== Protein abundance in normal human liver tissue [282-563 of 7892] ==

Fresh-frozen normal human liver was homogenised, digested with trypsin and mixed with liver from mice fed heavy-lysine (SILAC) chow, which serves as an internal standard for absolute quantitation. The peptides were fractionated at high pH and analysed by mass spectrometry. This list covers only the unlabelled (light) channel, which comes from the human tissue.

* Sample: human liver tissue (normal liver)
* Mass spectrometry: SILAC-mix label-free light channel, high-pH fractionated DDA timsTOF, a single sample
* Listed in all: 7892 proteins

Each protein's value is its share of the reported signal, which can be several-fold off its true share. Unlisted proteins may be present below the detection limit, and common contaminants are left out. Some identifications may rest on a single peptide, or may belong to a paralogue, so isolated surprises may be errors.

rank,gene,description,abundance (ppm)
282,PCCA,"Propionyl-CoA carboxylase alpha chain, mitochondrial",680
283,SLC2A2,"Solute carrier family 2, facilitated glucose transporter member 2",680
284,ENO3,Beta-enolase,680
285,CPT2,"Carnitine O-palmitoyltransferase 2, mitochondrial",680
286,GC,Vitamin D-binding protein,680
287,SERPINC1,Antithrombin-III,670
288,HNRNPC,Heterogeneous nuclear ribonucleoproteins C1/C2,660
289,CFH,Complement factor H,660
290,PDIA6,Protein disulfide-isomerase A6,660
291,RPN1,Dolichyl-diphosphooligosaccharide--protein glycosyltransferase subunit 1,660
292,SUCLG1,"Succinate--CoA ligase [ADP/GDP-forming] subunit alpha, mitochondrial",660
293,RPS27A,Ubiquitin-ribosomal protein eS31 fusion protein,660
294,PGAM1,Phosphoglycerate mutase 1,650
295,PLG,Plasminogen,650
296,LONP1,"Lon protease homolog, mitochondrial",650
297,SHMT2,"Serine hydroxymethyltransferase, mitochondrial",650
298,ECI1,"Enoyl-CoA delta isomerase 1, mitochondrial",640
299,DCN,Decorin,640
300,LCP1,Plastin-2,630
301,NIT2,Omega-amidase NIT2,630
302,CFB,Complement factor B,630
303,POR,NADPH--cytochrome P450 reductase,620
304,EPHX2,Bifunctional epoxide hydrolase 2,620
305,TUFM,"Elongation factor Tu, mitochondrial",620
306,AK2,"Adenylate kinase 2, mitochondrial",620
307,APOH,Beta-2-glycoprotein 1,610
308,HIBCH,"3-hydroxyisobutyryl-CoA hydrolase, mitochondrial",610
309,ATP1A1,Sodium/potassium-transporting ATPase subunit alpha-1,610
310,CAND1,Cullin-associated NEDD8-dissociated protein 1,610
311,CCT8,T-complex protein 1 subunit theta,610
312,CYP4F2,Cytochrome P450 4F2,600
313,HNMT,Histamine N-methyltransferase,600
314,DPYSL2,Dihydropyrimidinase-related protein 2,600
315,TXN,Thioredoxin,600
316,PRXL2A,Peroxiredoxin-like 2A,600
317,APCS,Serum amyloid P-component,590
318,MCCC2,"Methylcrotonoyl-CoA carboxylase beta chain, mitochondrial",590
319,CLU,Clusterin,590
320,ACADS,"Short-chain specific acyl-CoA dehydrogenase, mitochondrial",590
321,FAH,Fumarylacetoacetase,590
322,H2AC6,Histone H2A type 1-C,590
323,FDPS,Farnesyl pyrophosphate synthase,590
324,ALDH1B1,"Aldehyde dehydrogenase X, mitochondrial",580
325,ACTR3,Actin-related protein 3,580
326,SERPINB1,Leukocyte elastase inhibitor,580
327,SLC25A20,Mitochondrial carnitine/acylcarnitine carrier protein,580
328,IQGAP1,Ras GTPase-activating-like protein IQGAP1,580
329,ATP5PO,"ATP synthase peripheral stalk subunit OSCP, mitochondrial",570
330,RARS1,"Arginine--tRNA ligase, cytoplasmic",570
331,SND1,Staphylococcal nuclease domain-containing protein 1,570
332,C11orf54,Ester hydrolase C11orf54,570
333,MAOA,Amine oxidase [flavin-containing] A,560
334,LMNB1,Lamin-B1,560
335,PAH,Phenylalanine-4-hydroxylase,560
336,PHYH,"Phytanoyl-CoA dioxygenase, peroxisomal",560
337,HINT1,Adenosine 5'-monophosphoramidase HINT1,560
338,RPLP0,Large ribosomal subunit protein uL10,560
339,ALDOA,Fructose-bisphosphate aldolase A,560
340,HNRNPK,Heterogeneous nuclear ribonucleoprotein K,560
341,RGN,Regucalcin,550
342,HMGB1,High mobility group protein B1,550
343,RPS3A,Small ribosomal subunit protein eS1,550
344,NNMT,Nicotinamide N-methyltransferase,550
345,ATP5PD,"ATP synthase peripheral stalk subunit d, mitochondrial",550
346,PDCD6IP,Programmed cell death 6-interacting protein,540
347,HNRNPD,Heterogeneous nuclear ribonucleoprotein D0,540
348,IVD,"Isovaleryl-CoA dehydrogenase, mitochondrial",540
349,GALK1,Galactokinase,540
350,CKAP4,Cytoskeleton-associated protein 4,540
351,TCP1,T-complex protein 1 subunit alpha,530
352,RPL4,Large ribosomal subunit protein uL4,530
353,RPS4X,"Small ribosomal subunit protein eS4, X isoform",530
354,HSDL2,Hydroxysteroid dehydrogenase-like protein 2,530
355,PRKCSH,Glucosidase 2 subunit beta,530
356,BGN,Biglycan,530
357,SDHA,"Succinate dehydrogenase [ubiquinone] flavoprotein subunit, mitochondrial",530
358,PFKL,"ATP-dependent 6-phosphofructokinase, liver type",530
359,ACOX2,Peroxisomal acyl-coenzyme A oxidase 2,530
360,RPL6,Large ribosomal subunit protein eL6,530
361,QDPR,Dihydropteridine reductase,530
362,KIF5B,Kinesin-1 heavy chain,530
363,ASL,Argininosuccinate lyase,520
364,UGT2B15,UDP-glucuronosyltransferase 2B15,520
365,MYO1B,Unconventional myosin-Ib,520
366,AKR1D1,Aldo-keto reductase family 1 member D1,520
367,CDC42,Cell division control protein 42 homolog,520
368,HYOU1,Hypoxia up-regulated protein 1,510
369,TAGLN,Transgelin,510
370,ISOC1,Isochorismatase domain-containing protein 1,510
371,CYP2E1,Cytochrome P450 2E1,510
372,PGRMC1,Membrane-associated progesterone receptor component 1,510
373,F2,Prothrombin,510
374,COL6A2,Collagen alpha-2(VI) chain,510
375,DLD,"Dihydrolipoyl dehydrogenase, mitochondrial",510
376,ACO2,"Aconitate hydratase, mitochondrial",500
377,KTN1,Kinectin,500
378,PAICS,Bifunctional phosphoribosylaminoimidazole carboxylase/phosphoribosylaminoimidazole succinocarboxamide synthetase,500
379,ACSL5,Long-chain-fatty-acid--CoA ligase 5,500
380,COPA,Coatomer subunit alpha,500
381,HDLBP,Vigilin,500
382,ACOX1,Peroxisomal acyl-coenzyme A oxidase 1,500
383,CES2,Cocaine esterase,500
384,CCT4,T-complex protein 1 subunit delta,500
385,CRAT,Carnitine O-acetyltransferase,490
386,MTARC2,Mitochondrial amidoxime reducing component 2,490
387,WDR1,WD repeat-containing protein 1,490
388,MCCC1,"Methylcrotonoyl-CoA carboxylase subunit alpha, mitochondrial",490
389,H1-2,Histone H1.2,490
390,GDA,Guanine deaminase,490
391,CCT3,T-complex protein 1 subunit gamma,490
392,ERLIN2,Erlin-2,490
393,UPB1,Beta-ureidopropionase,490
394,ATP5F1C,"ATP synthase F(1) complex subunit gamma, mitochondrial",480
395,ANK1,Ankyrin-1,480
396,HNRNPA2B1,Heterogeneous nuclear ribonucleoproteins A2/B1,480
397,AP3B1,AP-3 complex subunit beta-1,480
398,SLC25A5,ADP/ATP translocase 2,480
399,AASS,"Alpha-aminoadipic semialdehyde synthase, mitochondrial",480
400,LTA4H,Leukotriene A-4 hydrolase,470
401,RPL10A,Large ribosomal subunit protein uL1,470
402,PBRM1,Protein polybromo-1,460
403,RAN,GTP-binding nuclear protein Ran,460
404,C4BPA,C4b-binding protein alpha chain,460
405,ATIC,Bifunctional purine biosynthesis protein ATIC,460
406,GLO1,Lactoylglutathione lyase,460
407,UQCRC1,"Cytochrome b-c1 complex subunit 1, mitochondrial",460
408,AFG3L2,Mitochondrial inner membrane m-AAA protease component AFG3L2,450
409,ACSM2B,"Acyl-coenzyme A synthetase ACSM2B, mitochondrial",450
410,DDAH1,"N(G),N(G)-dimethylarginine dimethylaminohydrolase 1",450
411,CCT5,T-complex protein 1 subunit epsilon,450
412,YWHAB,14-3-3 protein beta/alpha,450
413,ESD,S-formylglutathione hydrolase,450
414,LDHB,L-lactate dehydrogenase B chain,450
415,LGALS1,Galectin-1,440
416,EPRS1,Bifunctional glutamate/proline--tRNA ligase,440
417,SPTB,"Spectrin beta chain, erythrocytic",440
418,ACTB,"Actin, cytoplasmic 1",440
419,RDX,Radixin,440
420,TNXB,Tenascin-X,440
421,CORO1A,Coronin-1A,440
422,PIPOX,Peroxisomal sarcosine oxidase,440
423,PYGB,"Glycogen phosphorylase, brain form",440
424,PCCB,"Propionyl-CoA carboxylase beta chain, mitochondrial",440
425,AHCY,Adenosylhomocysteinase,440
426,CCT2,T-complex protein 1 subunit beta,430
427,PTMS,Parathymosin,430
428,MACROH2A1,Core histone macro-H2A.1,430
429,ITGB1,Integrin beta-1,430
430,HSPB1,Heat shock protein beta-1,430
431,IARS2,"Isoleucine--tRNA ligase, mitochondrial",430
432,CANX,Calnexin,430
433,AARS1,"Alanine--tRNA ligase, cytoplasmic",430
434,H1-3,Histone H1.3,430
435,AMDHD1,Probable imidazolonepropionase,420
436,PECR,Peroxisomal trans-2-enoyl-CoA reductase,420
437,ATP5ME,"ATP synthase F(0) complex subunit e, mitochondrial",420
438,ITIH4,Inter-alpha-trypsin inhibitor heavy chain H4,420
439,PHB2,Prohibitin-2,420
440,STIP1,Stress-induced-phosphoprotein 1,420
441,SAMHD1,Deoxynucleoside triphosphate triphosphohydrolase SAMHD1,420
442,CMPK1,UMP-CMP kinase,420
443,TPR,Nucleoprotein TPR,410
444,ATP2A2,Sarcoplasmic/endoplasmic reticulum calcium ATPase 2,410
445,SLC27A2,Long-chain fatty acid transport protein 2,410
446,RPS3,Small ribosomal subunit protein uS3,410
447,DBT,"Lipoamide acyltransferase component of branched-chain alpha-keto acid dehydrogenase complex, mitochondrial",410
448,MAT1A,S-adenosylmethionine synthase isoform type-1,410
449,TAT,Tyrosine aminotransferase,400
450,CAPZA1,F-actin-capping protein subunit alpha-1,400
451,DLST,"Dihydrolipoyllysine-residue succinyltransferase component of 2-oxoglutarate dehydrogenase complex, mitochondrial",400
452,TPP2,Tripeptidyl-peptidase 2,400
453,COPB1,Coatomer subunit beta,400
454,RPL23A,Large ribosomal subunit protein uL23,400
455,APOE,Apolipoprotein E,390
456,SARS1,"Serine--tRNA ligase, cytoplasmic",390
457,TBCA,Tubulin-specific chaperone A,390
458,GCLC,Glutamate--cysteine ligase catalytic subunit,390
459,GNB1,Guanine nucleotide-binding protein G(I)/G(S)/G(T) subunit beta-1,390
460,USO1,General vesicular transport factor p115,390
461,CD81,CD81 antigen,390
462,RPL7A,Large ribosomal subunit protein eL8,380
463,PARP1,Poly [ADP-ribose] polymerase 1,380
464,RPL3,Large ribosomal subunit protein uL3,380
465,GCSH,"Glycine cleavage system H protein, mitochondrial",380
466,ANP32A,Acidic leucine-rich nuclear phosphoprotein 32 family member A,380
467,HDGF,Hepatoma-derived growth factor,380
468,CFL2,Cofilin-2,380
469,MTHFS,5-formyltetrahydrofolate cyclo-ligase,380
470,MTDH,Protein LYRIC,380
471,IMMT,MICOS complex subunit MIC60,380
472,ASPH,Aspartyl/asparaginyl beta-hydroxylase,380
473,CYB5R3,NADH-cytochrome b5 reductase 3,370
474,SLC4A1,Band 3 anion transport protein,370
475,CLYBL,"Citramalyl-CoA lyase, mitochondrial",370
476,EEA1,Early endosome antigen 1,370
477,IGHM,Immunoglobulin heavy constant mu,370
478,SYNCRIP,Heterogeneous nuclear ribonucleoprotein Q,370
479,PSME2,Proteasome activator complex subunit 2,370
480,TTR,Transthyretin,370
481,TUBB4B,Tubulin beta-4B chain,370
482,HNRNPR,Heterogeneous nuclear ribonucleoprotein R,370
483,RPS8,Small ribosomal subunit protein eS8,370
484,RPL18,Large ribosomal subunit protein eL18,370
485,RPS17,Small ribosomal subunit protein eS17,370
486,RPL24,Large ribosomal subunit protein eL24,370
487,CALM1,Calmodulin-1,360
488,HNRNPM,Heterogeneous nuclear ribonucleoprotein M,360
489,GSTP1,Glutathione S-transferase P,360
490,AP2B1,AP-2 complex subunit beta,360
491,A1CF,APOBEC1 complementation factor,360
492,HAAO,"3-hydroxyanthranilate 3,4-dioxygenase",360
493,RPL17,Large ribosomal subunit protein uL22,360
494,TGFBI,Transforming growth factor-beta-induced protein ig-h3,360
495,BPHL,Serine hydrolase BPHL,360
496,ACSS3,"Acyl-CoA synthetase short-chain family member 3, mitochondrial",360
497,ALDOC,Fructose-bisphosphate aldolase C,360
498,PABPC1,Polyadenylate-binding protein 1,360
499,RPL5,Large ribosomal subunit protein uL18,350
500,HP1BP3,Heterochromatin protein 1-binding protein 3,350
501,CAPZB,F-actin-capping protein subunit beta,350
502,MACF1,"Microtubule-actin cross-linking factor 1, isoforms 1/2/3/4/5",350
503,IGHG4,Immunoglobulin heavy constant gamma 4,350
504,GCN1,Stalled ribosome sensor GCN1,350
505,NDUFS1,"NADH-ubiquinone oxidoreductase 75 kDa subunit, mitochondrial",350
506,APMAP,Adipocyte plasma membrane-associated protein,350
507,MYO1C,Unconventional myosin-Ic,350
508,RPLP2,Large ribosomal subunit protein P2,350
509,REEP5,Receptor expression-enhancing protein 5,350
510,ABCD3,ATP-binding cassette sub-family D member 3,350
511,ACACB,Acetyl-CoA carboxylase 2,340
512,FLOT2,Flotillin-2,340
513,SEPTIN7,Septin-7,340
514,CSTB,Cystatin-B,340
515,SAR1B,Small COPII coat GTPase SAR1B,340
516,CTH,Cystathionine gamma-lyase,340
517,NIPSNAP1,Protein NipSnap homolog 1,340
518,ACTA2,"Actin, aortic smooth muscle",340
519,PCBP1,Poly(rC)-binding protein 1,340
520,NEFM,Neurofilament medium polypeptide,340
521,NUMA1,Nuclear mitotic apparatus protein 1,330
522,PSMA7,Proteasome subunit alpha type-7,330
523,MPO,Myeloperoxidase,330
524,RPN2,Dolichyl-diphosphooligosaccharide--protein glycosyltransferase subunit 2,330
525,PSMA1,Proteasome subunit alpha type-1,330
526,GPT,Alanine aminotransferase 1,330
527,SRCAP,Helicase SRCAP,330
528,ACSS2,"Acetyl-coenzyme A synthetase, cytoplasmic",330
529,PTMA,Prothymosin alpha,330
530,SFXN1,Sideroflexin-1,330
531,CCT7,T-complex protein 1 subunit eta,330
532,SFPQ,"Splicing factor, proline- and glutamine-rich",330
533,RAB5C,Ras-related protein Rab-5C,330
534,ATP5PB,"ATP synthase peripheral stalk subunit b, mitochondrial",330
535,VAPB,Vesicle-associated membrane protein-associated protein B/C,330
536,HAGH,"Hydroxyacylglutathione hydrolase, mitochondrial",330
537,VTN,Vitronectin,330
538,RPL7,Large ribosomal subunit protein uL30,330
539,APRT,Adenine phosphoribosyltransferase,330
540,RAB14,Ras-related protein Rab-14,320
541,UQCRC2,"Cytochrome b-c1 complex subunit 2, mitochondrial",320
542,HGD,"Homogentisate 1,2-dioxygenase",320
543,LCN2,Neutrophil gelatinase-associated lipocalin,320
544,SDHB,"Succinate dehydrogenase [ubiquinone] iron-sulfur subunit, mitochondrial",320
545,RAB1A,Ras-related protein Rab-1A,320
546,MNDA,Myeloid cell nuclear differentiation antigen,320
547,LRRC59,Leucine-rich repeat-containing protein 59,320
548,GLOD4,Glyoxalase domain-containing protein 4,320
549,WARS1,"Tryptophan--tRNA ligase, cytoplasmic",320
550,GANAB,Neutral alpha-glucosidase AB,320
551,HSPG2,Basement membrane-specific heparan sulfate proteoglycan core protein,320
552,NPM1,Nucleophosmin,320
553,HAL,Histidine ammonia-lyase,320
554,PDIA5,Protein disulfide-isomerase A5,320
555,PPA2,"Inorganic pyrophosphatase 2, mitochondrial",320
556,C5,Complement C5,320
557,CMBL,Carboxymethylenebutenolidase homolog,310
558,STOM,Stomatin,310
559,PTBP1,Polypyrimidine tract-binding protein 1,310
560,LSS,Lanosterol synthase,310
561,PPL,Periplakin,310
562,GBE1,"1,4-alpha-glucan-branching enzyme",310
563,LMNB2,Lamin-B2,310